## YPI1 – Note:Similar to YPI1 Type 1 phosphatases regulator YPI1 (Yarrowia lipolytica (strain CLIB 122 / E 150)) in Yarrowia lipolytica

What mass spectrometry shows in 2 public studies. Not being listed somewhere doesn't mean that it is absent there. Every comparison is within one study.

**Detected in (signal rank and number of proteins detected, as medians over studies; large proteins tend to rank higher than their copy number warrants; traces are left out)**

  cultured cells: no. 2400 of 4300 (2 studies, 2100 to 2700)

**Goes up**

  29 h vs 8 h [Yarrowia lipolytica W29 cells in a time-course culture]: 1.7-fold (n=2)
  50 h vs 8 h [Yarrowia lipolytica W29 cells in a time-course culture]: 1.5-fold (n=3)